Plasmodium falciparum PF3D7_1357000 (Elongation factor 1-alpha)

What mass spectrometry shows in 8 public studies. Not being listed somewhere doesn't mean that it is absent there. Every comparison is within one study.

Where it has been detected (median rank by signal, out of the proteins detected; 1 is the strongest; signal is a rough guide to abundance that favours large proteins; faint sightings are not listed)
cultured cells: rank 6 of 3800 (2 studies, 1 to 12)
gametocytes: rank 8 of 3300 (2 studies, 7 to 8)
asexual blood stage (Plasmodium falciparum with Homo sapiens): rank 15 of 5900 (1 study)
stage V gametocytes: rank 11 of 2300 (1 study)
cultured cells (Plasmodium falciparum with Homo sapiens): rank 100 of 2500 (1 study)

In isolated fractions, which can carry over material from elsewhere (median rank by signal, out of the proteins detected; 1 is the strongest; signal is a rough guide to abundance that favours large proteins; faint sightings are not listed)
gametocytes, 25-35% sucrose fraction: rank 23 of 1600 (1 study)
gametocytes, 45-60% sucrose fraction: rank 26 of 1700 (1 study)
gametocytes, 35-45% sucrose fraction: rank 27 of 1700 (1 study)

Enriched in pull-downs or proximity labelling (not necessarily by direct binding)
click-chemistry pull-downs of alkylated proteins from Plasmodium falciparum-infected human red blood cells | OZ727 probe (1 h) vs DMSO | 4.2× (n=6)